Cacna1e (Voltage-dependent R-type calcium channel subunit alpha-1E) in Rattus norvegicus

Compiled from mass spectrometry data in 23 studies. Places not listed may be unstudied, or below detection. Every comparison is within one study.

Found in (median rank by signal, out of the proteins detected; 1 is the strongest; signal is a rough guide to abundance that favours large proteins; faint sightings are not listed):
- lateral septum: rank 1500 of 3800 (1 study)
- neocortex: rank 1500 of 3300 (1 study)
- medial amygdala: rank 1800 of 4500 (1 study)
- frontal cortex: rank 2100 of 5800 (2 studies, 1700 to 2400)
- hippocampus: rank 1900 of 4600 (8 studies, middle half 1200 to 2200)
- medial prefrontal cortex: rank 1900 of 4500 (1 study)
- nucleus accumbens: rank 2200 of 5900 (2 studies, 2000 to 2400)
- cerebellum molecular layer: rank 2300 of 5100 (1 study)
- cerebral cortex: rank 2300 of 3900 (1 study)
- cerebellar white matter: rank 2700 of 4900 (1 study)
- brain: rank 2300 of 3300 (3 studies, 1300 to 2400)
- spinal cord: rank 3700 of 6200 (3 studies, 2000 to 3800)
- neurointermediate lobe of pituitary: rank 4600 of 7300 (2 studies, 4200 to 5100)

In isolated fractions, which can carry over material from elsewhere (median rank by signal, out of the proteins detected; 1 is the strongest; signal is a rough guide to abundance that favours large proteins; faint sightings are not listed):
- frontal cortex, synaptosomes: rank 1900 of 6700 (1 study)

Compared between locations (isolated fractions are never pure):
- liver vs brain [Rattus norvegicus]: quantified only in brain (n=8, technical repeats)